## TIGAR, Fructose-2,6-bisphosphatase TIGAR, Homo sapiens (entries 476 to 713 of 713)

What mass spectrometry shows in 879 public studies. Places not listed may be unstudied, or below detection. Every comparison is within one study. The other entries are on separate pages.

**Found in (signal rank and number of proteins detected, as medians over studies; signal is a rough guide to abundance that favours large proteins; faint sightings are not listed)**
A-498 cells [no. 3200 of 5300 (2 studies, 2000 to 4300)]
jejunal mucosa [no. 3500 of 6400 (1 study)]
substantia nigra [no. 3200 of 5200 (1 study)]
HSMM-C3 cells [no. 2800 of 4100 (1 study)]
pericytes (Homo sapiens with Severe acute respiratory syndrome coronavirus 2) [no. 3500 of 6500 (1 study)]
JJN-3 cells [no. 4000 of 8400 (1 study)]
BT-549 cells [no. 3500 of 6100 (2 studies, 2000 to 4900)]
CD34+ hematopoietic stem/progenitor cells [no. 3700 of 7000 (1 study)]
colon mucosa [no. 3100 of 4900 (1 study)]
MCF7 and T47D cells [no. 3800 of 7400 (1 study)]
peripheral blood mononuclear cells [no. 3600 of 6300 (2 studies, 3300 to 3800)]
leukemic stem/progenitor cells [no. 4000 of 7800 (1 study)]
T-ALL cells [no. 3900 of 7500 (1 study)]
prostate cancer organoids [no. 3800 of 7100 (1 study)]
anterior lens capsule [no. 3400 of 5500 (1 study)]
LP-1 cells [no. 4100 of 8100 (1 study)]
MOLT-4 cells [no. 3400 of 5600 (2 studies, 3300 to 3500)]
thoracic aorta [no. 3800 of 6800 (1 study)]
KG-1 cells [no. 3500 of 6000 (1 study)]
kidney cortex [no. 3600 of 6200 (1 study)]
colon goblet cells [no. 3800 of 6800 (1 study)]
22Rv1 cells [no. 3500 of 6000 (5 studies, 2600 to 3900)]
AsPC-1 cells [no. 3400 of 5300 (2 studies, 2700 to 4100)]
RS4;11 cells [no. 3500 of 5800 (1 study)]
germinal vesicle oocytes [no. 3600 of 6000 (1 study)]
telencephalic organoids [no. 3600 of 5900 (1 study)]
UM-UC-3 cells [no. 3400 of 5200 (1 study)]
H441 cells [no. 4100 of 7700 (2 studies, 2900 to 5300)]
VCaP cells [no. 4000 of 7100 (1 study)]
brain [no. 3400 of 5100 (3 studies, 2400 to 3400)]
neurons [no. 3600 of 5800 (1 study)]
PEO1 cells [no. 3800 of 6300 (1 study)]
N/TERT-1 keratinocytes [no. 4000 of 6900 (1 study)]
breast tumor [no. 3900 of 6700 (1 study)]
astrocytes (Homo sapiens with Severe acute respiratory syndrome coronavirus 2) [no. 3600 of 5600 (1 study)]
peripheral blood leukemia cells [no. 3600 of 5600 (1 study)]
testis [no. 3700 of 5700 (1 study)]
EOL-1 cells [no. 3700 of 5900 (1 study)]
pancreatic neuroendocrine neoplasm [no. 4100 of 7000 (1 study)]
A673 cells [no. 3800 of 5900 (2 studies, 3700 to 3900)]
U1 cells (Homo sapiens with Human immunodeficiency virus 1) [no. 4000 of 6400 (1 study)]
astrocytes (Homo sapiens with Human immunodeficiency virus 1 with Severe acute respiratory syndrome coronavirus 2) [no. 3700 of 5600 (1 study)]
exocrine pancreas [no. 4100 of 6700 (1 study)]
SU.86.86 cells [no. 4400 of 7900 (1 study)]
naive T cells [no. 3700 of 5400 (1 study)]
HEK293T cells (Homo sapiens with Severe acute respiratory syndrome coronavirus 2) [no. 3600 of 5200 (1 study)]
BE(2)-C cells [no. 4300 of 7400 (1 study)]
mobilized peripheral blood CD34+ cells [no. 4700 of 8300 (1 study)]
interventricular septum [no. 3800 of 5400 (1 study)]
THP-1 macrophages [no. 3800 of 5600 (3 studies, 2100 to 4400)]
choroid plexus organoids [no. 4100 of 6300 (1 study)]
COR-L24 cells [no. 4800 of 8500 (1 study)]
EGI-1 cells [no. 4000 of 5800 (1 study)]
induced hepatocytes [no. 4000 of 5900 (1 study)]
SEM cells [no. 4700 of 8100 (1 study)]
U-937 cells [no. 4200 of 6400 (3 studies, 4000 to 4900)]
Flp-In T-REx 293 cells [no. 4800 of 8300 (1 study)]
transplanted colon organoids [no. 4400 of 6700 (1 study)]
PLB-985 cells [no. 4100 of 5900 (1 study)]
NCI-H660 cells [no. 5200 of 9500 (1 study)]
pancreas [no. 4300 of 6200 (1 study)]
iPSC-derived cardiac cells [no. 4500 of 6800 (1 study)]
LM2 cells [no. 4700 of 7400 (1 study)]
THP-1 macrophages (Homo sapiens with Vaccinia virus) [no. 4700 of 7200 (1 study)]
mammary xenograft tumor (Homo sapiens with Mus musculus) [no. 5000 of 8100 (1 study)]
MEL202 R625G-DEG cells [no. 5200 of 7900 (1 study)]
K562 cells [no. 5300 of 7700 (3 studies, 5000 to 5700)]

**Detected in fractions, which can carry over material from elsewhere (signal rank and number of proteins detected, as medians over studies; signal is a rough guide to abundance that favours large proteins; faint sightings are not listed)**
naive pluripotent stem cells, chromatin [no. 350 of 5600 (1 study)]
JEG-3 cells, extracellular vesicles (Homo sapiens with Zika virus) [no. 300 of 1600 (1 study)]
JEG-3 cells, extracellular vesicles [no. 380 of 1600 (1 study)]
IMR-90 cells, soluble fraction [no. 810 of 7100 (1 study)]
HUVEC, culture medium [no. 540 of 3100 (1 study)]
N/TERT keratinocytes, cell surface [no. 630 of 2800 (1 study)]
RKO cells, culture medium [no. 570 of 2200 (1 study)]
HEK293F cells, cytoplasm [no. 1100 of 5700 (1 study)]
LS1034 cells, culture medium [no. 1100 of 5700 (1 study)]
iPSC-derived astrocytes, culture medium [no. 850 of 3100 (1 study)]
HEK293F cells, cytosol [no. 840 of 2900 (1 study)]
brain microvascular endothelial cells, extracellular vesicles [no. 840 of 2900 (1 study)]
fibroblasts, cytosol [no. 1200 of 6100 (1 study)]
fibroblasts, cytosol (Homo sapiens with Murine respirovirus) [no. 1300 of 5900 (1 study)]

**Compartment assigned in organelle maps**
cytosol [U2OS cells, NCI-H1975 cells, Flp-In 293 cells, HEK293 cells, SGBS adipocytes, SGBS preadipocytes, iNeurons, iPSC-CMs, CFBE41o- cells, A549 cells]

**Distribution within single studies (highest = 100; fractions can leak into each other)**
pleura cancer cell lines 100, skin cancer cell lines 78, soft tissue cancer cell lines 75, stomach cancer cell lines 63, down to thyroid cancer cells 32
HCC1937 cells 100, HCC1954 cells 99, MCF7 cells 70, SK-BR-3 cells 69, down to HCC1187 cells 28
BT-20 cells 100, CAL-51 cells 87, HCC38 cells 81, MCF7 cells 77, down to T47D cells 39
HCC1937 cells 100, SUM185PE cells 64, MDA-MB-453 cells 63, MDA-MB-231 cells 53, down to HCC1599 cells 27
ACHN cells 100, Caki-1 cells 51, ECRF24 cells 30, Caki-2 cells 24, down to A-498 cells 20
SIG-M5 cells 100, SD-1 cells 94, ML-2 cells 58, MV4-11 cells 55, down to ME-1 cells 5
SK-MEL-1 cells 100, SK-MEL-3 cells 62, G-361 cells 23, SH-4 cells 17, down to RPMI-7951 cells 5
Kasumi-10 cells 100, TALL-104 cells 84, CCRF-SB cells 75, COG-LL-356h cells 64, down to NALL-1 cells 18
2102Ep cells 100, foreskin fibroblasts 10, embryonic stem cells 5
HUVEC 100, iPSC-derived endothelial cells 61, induced pluripotent stem cells 20
U2OS cells 100, HEK293T cells 48, HCT116 cells 36, RPE1 cells 28
HuH-6 cells 100, PLC/PRF/5 cells 38, PH5CH hepatocytes 35, HLE cells 34, down to SNU-387 cells 17
LPS141 cells 100, SK-MEL-2 cells 78, SK-MEL-147 cells 75, Jurkat cells 50, down to K562 cells 23
SW1990 cells 100, Panc 10.05 cells 75, HPAC cells 65, MIA PaCa-2 cells 49, down to AsPC-1 cells 18
U2OS cells 100, RKO cells 71, HepG2 cells 53, MCF7 cells 28, down to K562 cells 1
Huh-6 cells 100, PH5CM-LTb1 cells 49, PH5CH-LTm cells 48, PLC/PRF/5 cells 37, down to SNU-387 cells 17
NCI-H23 cells culture medium 100, NCI-H1975 cells culture medium 21, NCI-H1437 cells culture medium 17
A2780 cells 100, CaOV3 cells 79, JHOC-5 cells 60, IGROV1 cells 33, down to SK-OV-3 cells 10
fractions of neural stem cells: cytosol 100, whole 74, nucleus 26
NOMO-1 cells 100, K562 cells 25, MOLM-16 cells 14

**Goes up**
riboflavin-deficient vs 1 µM riboflavin medium, 144 h, in human A375 melanoma cells: 1.8-fold (n=5)
CR-1-31-B (10 nM, 36 h) vs DMSO, in BRAF-inhibitor-resistant human A375R melanoma cells selected with PLX4032: 1.5-fold (n=4)
cisplatin-resistant vs control, in human A549 lung adenocarcinoma cells: 2-fold (n=3)
actinomycin D + nutlin-3a vs untreated, in human A549 lung carcinoma cells (lysate): 5.5-fold (n=3)
NS1 G184R vs NS1 G184 virus (S103/I106 background), in human A549 cells: 1.6-fold (n=6)
cisplatin vs dimethylformamide vehicle, in human A549 lung carcinoma cells: 2.4-fold (n=5)
4 Gy ionizing radiation vs unirradiated, both PRDX6 knockdown, in human A549 lung carcinoma cells: 1.7-fold (n=3)
tubercidin vs DMSO, SARS-CoV infected, in human A549-ACE2 cells: 1.8-fold (n=4)
tubercidin vs DMSO, SARS-CoV-2 infected, in human A549-ACE2 cells: 1.8-fold (n=4)
adrenocortical tumour vs normal adrenal tissue, in adrenal gland tissue from children: 1.7-fold (n=32)
EBV infection (2 days) vs uninfected, in primary B cells isolated from human peripheral blood and cultured: 2-fold (n=3)
EBV infection (4 days) vs uninfected, in primary B cells isolated from human peripheral blood and cultured: 2.4-fold (n=3)
EBV infection (7 days) vs uninfected, in primary B cells isolated from human peripheral blood and cultured: 2.4-fold (n=3)
EBV infection (14 days) vs uninfected, in primary B cells isolated from human peripheral blood and cultured: 2.1-fold (n=3)
EBV infection (28 days) vs uninfected, in primary B cells isolated from human peripheral blood and cultured: 2.1-fold (n=3)
triple-negative breast tumor vs matched adjacent non-tumor tissue, in surgically resected breast tissue from patients with triple-negative breast cancer: 3.2-fold (n=9)
TNFa-mix vs untreated, in human Caco-2 cells: 1.6-fold (n=6)
SARS-CoV-2 infection (24 h) vs mock, in human Calu-3 cells: 1.5-fold (n=3)
hESC-macrophage engraftment vs no macrophages, day 3, in engineered cardiac microtissues from human embryonic stem cell-derived cardiomyocytes and fibroblasts: 1.7-fold (n=7)
doxycycline-induced EWSR1-ERG knockdown vs untreated, in human CHLA-25 Ewing sarcoma cells with doxycycline-inducible EWSR1-ERG shRNA: 2.1-fold (n=3)
covalent PIN1 inhibitor CL41 vs DMSO, in cultured human cells: 1.5-fold (n=2)
covalent PIN1 inhibitor CL71 vs DMSO, in cultured human cells: 1.4-fold (n=2)
embryoid bodies vs iPSCs, in embryoid bodies differentiated from human hi12 iPSCs vs human hi12 induced pluripotent stem cells: 1.5-fold (n=3)
toxic epidermal necrolysis vs healthy skin, in pan-cytokeratin-positive keratinocytes laser-microdissected from FFPE skin biopsies of people: 1.7-fold (n=5)
doxycycline-induced EWSR1-ERG knockdown vs untreated, in human EW-3 Ewing sarcoma cells with doxycycline-inducible EWSR1-ERG shRNA: 2.3-fold (n=3)
5 µM FRB44 vs untreated, in patient-derived GNS166 glioma stem cells cultured as adherent neural stem cell cultures: 1.6-fold (n=4)
5 µM FRB56 vs untreated, in patient-derived GNS166 glioma stem cells cultured as adherent neural stem cell cultures: 1.8-fold (n=4)
YRDC knockdown vs control knockdown, both in high threonine medium, in human GSC456 glioblastoma stem cells: 1.7-fold (n=4)
CSC-enriched spheroids in serum-free 3D culture vs adherent parental cells in serum-containing medium, in human HCT116 colorectal cancer cells: 6.5-fold (n=3)
chronic heat stress 39 °C for 4 days vs 37 °C, Hsp90α knockout, in human HEK293T cells: 2-fold (n=3)
chronic heat stress 39 °C for 4 days vs 37 °C, Hsp90β knockout, in human HEK293T cells: 1.9-fold (n=3)
MG132 vs DMSO in cysteine-free medium, in human HEK293T cells: 2.2-fold (n=4)
HNF4A DNA-binding domain deletion vs wild type, at day 9, in hepatic progenitor cells (day 9 of differentiation) derived from human embryonic stem cells: 2.1-fold (n=4)
HNF4A DNA-binding domain deletion vs wild type, at day 16, in immature hepatocytes (day 16 of differentiation) derived from human embryonic stem cells: 4.1-fold (n=4)
venetoclax-azacitidine resistant subline vs parental, in human HL-60 acute myeloid leukemia cells: 1.9-fold (n=4)
miR-940 overexpression vs control pre-miR transfection, in human HT-1080 fibrosarcoma cells: 2.2-fold (n=4)
ionizing radiation-induced senescence vs proliferating cells, in human hTERT RPE-1 retinal pigment epithelial cells: 2.9-fold (n=4)
replicative senescent vs proliferative, in NP-40-insoluble fraction of human IMR90 lung fibroblasts: 1.8-fold (n=4)
replicative senescent vs proliferative, both ATP-supplemented, in NP-40-insoluble fraction of human IMR90 lung fibroblasts: 1.9-fold (n=4)
replicative senescent vs proliferative, in total lysate of human IMR90 lung fibroblasts: 1.5-fold (n=4)
Inflachromene (5 days) vs untreated, in proliferative early-passage human IMR90 lung fibroblasts: 3.2-fold (n=3)
hydrogen peroxide (2 h, lysed 24 h later) vs untreated, in proliferative early-passage human IMR90 lung fibroblasts: 1.6-fold (n=3)
replicative senescence vs proliferative cells, in human IMR90 lung fibroblasts: 1.6-fold (n=4)
day 2 vs day 0 of neuronal differentiation, in H9 human embryonic stem cells differentiating into induced neurons by NGN2 induction: 1.3-fold (n=2)
day 4 vs day 0 of neuronal differentiation, in H9 human embryonic stem cells differentiating into induced neurons by NGN2 induction: 2-fold (n=2)
day 6 vs day 0 of neuronal differentiation, in H9 human embryonic stem cells differentiating into induced neurons by NGN2 induction: 1.7-fold (n=2)
day 8 vs day 0 of neuronal differentiation, in H9 human embryonic stem cells differentiating into induced neurons by NGN2 induction: 2.2-fold (n=2); this study has 2 more such comparisons
day 7 of neuronal induction vs undifferentiated iPSCs, in human iPSC-derived cells carrying doxycycline-inducible NGN2, cultured feeder-free: 1.6-fold (n=3)
day 14 of neuronal induction vs undifferentiated iPSCs, in human iPSC-derived cells carrying doxycycline-inducible NGN2, cultured feeder-free: 1.8-fold (n=3)
lesional vs non-lesional skin of psoriasis patients, in laser-microdissected inner epidermis (excluding stratum corneum) of human skin biopsies: 1.6-fold (n=8)
TNFα and IL-1β stimulation (14 days) vs unstimulated, in small extracellular vesicles from the supernatant of human iPSC-derived astrocytes: 1.6-fold (n=5)
iPSC-derived endothelial cells (day 21) vs undifferentiated iPSCs, in human iPSC-derived endothelial cells vs human induced pluripotent stem cells: 3.1-fold (n=3)
day 17 of differentiation vs day 0, in human induced pluripotent stem cells differentiated into keratinocytes in culture: 1.7-fold (n=5)
passage 0 vs day 17 of differentiation, in human induced pluripotent stem cells differentiated into keratinocytes in culture: 2.5-fold (n=5)
day 3 of neuronal differentiation vs undifferentiated iPSCs, in human KOLF2.1J iPSCs differentiated into neurons in culture: 1.6-fold (n=5)
day 10 of neuronal differentiation vs undifferentiated iPSCs, in human KOLF2.1J iPSCs differentiated into neurons in culture: 1.8-fold (n=5)
day 14 of neuronal differentiation vs undifferentiated iPSCs, in human KOLF2.1J iPSCs differentiated into neurons in culture: 1.6-fold (n=5)
day 1 vs day 0 of doxycycline-induced NGN3 differentiation, in human NGN3-inducible iPSC-derived neurons (NGN3m line) differentiated in culture: 1.8-fold (n=3)
day 3 vs day 0 of doxycycline-induced NGN3 differentiation, in human NGN3-inducible iPSC-derived neurons (NGN3m line) differentiated in culture: 2.3-fold (n=3)
day 4 of differentiation vs day 0 iPSCs, in human Ff-I01 iPSCs differentiated into hepatocyte-like cells in 2D culture: 1.5-fold (n=2)
hepatocellular carcinoma tumor vs adjacent non-tumor tissue, in liver tissue from patients with hepatocellular carcinoma: 1.6-fold (n=124)
lymphocyte-rich hepatocellular carcinoma vs adjacent normal tissue, in formalin-fixed paraffin-embedded liver tissue from patients with hepatocellular carcinoma: 2-fold (n=13)
day 15 of differentiation vs day 0, wild type, in human LUHMES cells differentiated towards neurons in culture: 1.5-fold (n=3)
M1 macrophages vs monocytes, in monocyte-derived myeloid cells from healthy human blood donors vs monocytes from healthy human blood donors: 2.7-fold (n=3)
M2 macrophages vs monocytes, in monocyte-derived myeloid cells from healthy human blood donors vs monocytes from healthy human blood donors: 3.3-fold (n=3)
palbociclib (7 days) vs DMSO, in serum-containing medium, in human MDA-MB-231 breast cancer cells: 1.3-fold (n=2)
palbociclib (7 days) vs DMSO, serum-free medium for the last 24 h, in human MDA-MB-231 breast cancer cells: 1.4-fold (n=3)
doxycycline-induced CTTN knockdown vs uninduced, in Mel-167 circulating melanoma tumor cell line with doxycycline-inducible CTTN shRNA: 1.9-fold (n=3)
talazoparib (50 nM, 48 h) vs DMSO, in human MEL202 R625G-DEG (SF3B1 revertant, degron knock-in) uveal melanoma cells: 1.4-fold (n=2)
IGF1 supplementation vs none, day 10 of differentiation, in primary human myotubes differentiated in culture from skeletal muscle myoblasts in serum-free medium: 1.6-fold (n=4)
day 10 vs day 1 of differentiation, with IGF1, in primary human myotubes differentiated in culture from skeletal muscle myoblasts in serum-free medium: 1.5-fold (n=4)
5 uM brequinar (7 days) vs DMSO, in human PaTu-8902 pancreatic cancer cells: 1.4-fold (n=3)
ZNF217 knockout vs wild type, in human RC-K8 lymphoma cell clones: 1.4-fold (n=4)
day 18 vs day 0 of neuronal induction, 2D culture, in human ReNcell neural stem cells differentiated into neurons: 1.7-fold (n=2)
palbociclib alone (enlarged) vs palbociclib plus Torin1 for 6 days, in human RPE1 cells arrested in G1 with palbociclib: 1.7-fold (n=3)
enlarged cells vs contact-inhibited cells, both in palbociclib for 6 days, in human RPE1 cells arrested in G1 with palbociclib: 1.4-fold (n=3)
differentiation for 10 days vs undifferentiated, wild type, in human SH-SY5Y neuroblastoma cells: 1.8-fold (n=3)
VZV infection (48 h) vs uninfected, in human SK-N-BE2 neuroblastoma cells: 2.1-fold (n=12)
500 nM decitabine vs untreated, in human SKOV3-IP1 ovarian cancer cells: 2.2-fold (n=3)
MZ1-resistant vs parental, in human SUM159 breast cancer cells: 2.4-fold (n=4)
PMA-differentiated M0 macrophages vs undifferentiated THP-1 monocytes, in PMA-differentiated human THP-1 macrophages vs human THP-1 cells: 1.9-fold (n=3)
Nutlin-3a (24 h) vs DMSO, in parental cells, in human U2OS osteosarcoma cells: 1.9-fold (n=10)
Nutlin-3a (24 h) vs DMSO, in RFX7 knock-out cells, in human U2OS osteosarcoma cells: 2-fold (n=10)

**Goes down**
22Rv1 prostate cancer cells vs benign RWPE-1 cells, both in MEM, in human 22Rv1 prostate cancer cells vs human RWPE-1 benign prostate epithelial cells: 5-fold (n=3)
ITM2B knockdown vs control, in migrasomes purified from human 786-O renal carcinoma cells: 1.7-fold (n=3)
HIV-1 and SARS-CoV-2 co-infection vs mock, in primary human brain astrocytes cultured from healthy cortical tissue: 1.4-fold (n=3)
3D culture vs 2D culture, in human C3A hepatocellular carcinoma cells: 2.1-fold (n=3)
30 days of differentiation vs undifferentiated stem cells, in human neocortex-derived neuroepithelial stem cell cultures: 1.7-fold (n=3)
60 days of differentiation vs undifferentiated stem cells, in human neocortex-derived neuroepithelial stem cell cultures: 2.7-fold (n=3)
90 days of differentiation vs undifferentiated stem cells, in human neocortex-derived neuroepithelial stem cell cultures: 2.1-fold (n=3)
120 days of differentiation vs undifferentiated stem cells, in human neocortex-derived neuroepithelial stem cell cultures: 1.7-fold (n=2)
MG132 (from 2 h after infection) vs no MG132, in vaccinia virus infection at 12 h, in human HFFF-TERT fibroblasts: 1.4-fold (n=3)
iPSC 201B7 vs parental dermal fibroblasts, in human induced pluripotent stem cells 201B7 vs human dermal fibroblasts HDF1388 in culture: 2.7-fold (n=3)
IFNγ plus LPS vs IL-4 (48 h), in macrophages differentiated from human induced pluripotent stem cells: 1.5-fold (n=3)
day 5 vs day 3 of doxycycline-induced NGN3 differentiation, in human NGN3-inducible iPSC-derived neurons (NGN3m line) differentiated in culture: 2.3-fold (n=3)
day 11 of differentiation vs day 0 iPSCs, in human Ff-I01 iPSCs differentiated into hepatocyte-like cells in 2D culture: 2.1-fold (n=3)
day 13 of differentiation vs day 0 iPSCs, in human Ff-I01 iPSCs differentiated into hepatocyte-like cells in 2D culture: 3.3-fold (n=3)
day 17 of differentiation vs day 0 iPSCs, in human Ff-I01 iPSCs differentiated into hepatocyte-like cells in 2D culture: 7.8-fold (n=2)
day 21 of differentiation vs day 0 iPSCs, in human Ff-I01 iPSCs differentiated into hepatocyte-like cells in 2D culture: 3.9-fold (n=3)
chronic BRAF-inhibitor resistant vs parental, both DMSO-treated, in human K029A melanoma cells: 2.2-fold (n=3)
LNCaP prostate cancer cells vs benign RWPE-1 cells, both in MEM, in human LNCaP prostate cancer cells vs human RWPE-1 benign prostate epithelial cells: 2.2-fold (n=3)
co-culture with neural progenitor cells vs spheroids alone, in human MCF-7 breast cancer cells FACS-sorted from 3D spheroids: 1.5-fold (n=4)
long-term estrogen-deprived (LTED) vs parental, both serum-starved and unstimulated, in human MCF7 breast cancer cells: 2.5-fold (n=3)
long-term estrogen-deprived (LTED) cells in their own estrogen-free medium vs parental cells in normal medium, in human MCF7 breast cancer cells: 2.5-fold (n=3)
long-term estrogen deprivation vs parental regular medium, in human MCF7 breast cancer cells: 3.1-fold (n=3)
wild-type FLI1 overexpression vs empty vector, in human MEG-01 megakaryoblastic cells: 1.5-fold (n=4)
PC3 prostate cancer cells vs benign RWPE-1 cells, both in MEM, in human PC3 prostate cancer cells vs human RWPE-1 benign prostate epithelial cells: 3.2-fold (n=3)
miR-143 mimic vs scrambled control miRNA, in primary human retinal endothelial cells: 1.7-fold (n=4)
oxaliplatin vs untreated, both with scramble siRNA, in human SW620 colorectal cancer cells: 4.3-fold (n=3)
temozolomide for 6 days vs untreated, in human U251 glioblastoma cells under continuous temozolomide treatment: 1.8-fold (n=5)

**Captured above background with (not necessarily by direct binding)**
UXT BioID vs EGFP BioID, starvation, in streptavidin pull-downs of BioID-labelled proteins from human Flp-In T-REx 293 cells: 2.2-fold (n=3)
NEK5-BioID pull-down vs empty-vector BioID, in streptavidin pull-downs of biotinylated proteins from human MCF-10A breast epithelial cells stably expressing BioID fusions: quantified only in NEK5-BioID (n=3)
673A-MA probe pull-down vs DMSO no-probe control, in streptavidin pull-downs from human cells with doxycycline-induced NRAS Q61R expression after 14 days of senescence induction: 6.9-fold (n=4)
TurboID-TRIM52 pull-down vs TurboID-EGFP pull-down, both with epoxomicin, in streptavidin pull-downs of biotinylated proteins from human RKO cells expressing TurboID-TRIM52 vs streptavidin pull-downs of biotinylated proteins from human RKO cells expressing TurboID-EGFP: quantified only in TRIM52 epoxomicin (n=3)
miniTurbo-mCherry-p62 proximity labelling vs mCherry-p62 without miniTurbo, in streptavidin pull-downs of biotinylated proteins from human RPE1 cells stably expressing mCherry-p62: 2.1-fold (n=4)
GFP-VPS4a pull-down vs GFP control pull-down, in anti-GFP pull-downs from human U2OS cells: quantified only in VPS4a bait (n=3)

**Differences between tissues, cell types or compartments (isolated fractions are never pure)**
embryonal carcinoma cells vs foreskin fibroblasts, in Homo sapiens: 11-fold higher (n=3)
blood outgrowth endothelial cells vs umbilical vein endothelial cells, both untreated, in Homo sapiens: 2.1-fold higher (n=3)
nucleus vs cytosol, resting cells, in Homo sapiens CD4+ T cells: 3.2-fold lower (n=3)
membrane/organelle fraction vs cytosol, resting cells, in Homo sapiens CD4+ T cells: 3.2-fold lower (n=3)
fibroblasts vs iPSCs, in Homo sapiens: 1.4-fold higher (n=3)
foreskin fibroblasts vs H9 embryonic stem cells, in Homo sapiens: 1.3-fold higher (n=3)
immortalized HCMEC/D3 cells vs primary HBMVEC, in Homo sapiens: 1.9-fold lower (n=3)
nuclear fraction vs cytoplasmic fraction, in Homo sapiens HEK293F cells: 7.3-fold lower (n=4)
microsomes vs cell lysate, in human HEK293T cells expressing cleavable epitope-tagged REEP5: 1.4-fold lower (n=3)
Huh-7 Lunet hepatoma cells vs HEK293 cells, in Homo sapiens: 2.5-fold lower (n=4)
HUVECs vs iPSCs, in Homo sapiens: 4-fold higher (n=3)
neurites vs somata, wild-type ZNF804A, in Homo sapiens iPSC-derived cortical neurons: 1.5-fold higher (n=5)
100,000 g pellet vs 10,000 g pellet, in extracellular vesicles from conditioned medium of human Jurkat cells: 1.9-fold higher (n=3)
KURAMOCHI vs CAOV3 cells, in Homo sapiens: 3.7-fold lower (n=6)
nucleus vs whole cell input, in human neural stem cells: 2.9-fold lower (n=4)
nucleus vs cytosol, in human neural stem cells: 3.9-fold lower (n=4)
stroma vs tumor epithelium, in Homo sapiens: 3.1-fold higher (n=15)
PC3 vs 22RV1 cells, both vehicle controls in full medium, in Homo sapiens: 2.1-fold higher (n=2)

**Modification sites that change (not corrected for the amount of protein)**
K82 acetylation (Q9NQ88): HDAC3 knockout with catalytically inactive HDAC3 vs wild type, in human HAP1 cells: 1.6-fold lower (n=3)
K91 acetylation (Q9NQ88): HDAC3 knockout with catalytically inactive HDAC3 vs wild type, in human HAP1 cells: 1.3-fold lower (n=3)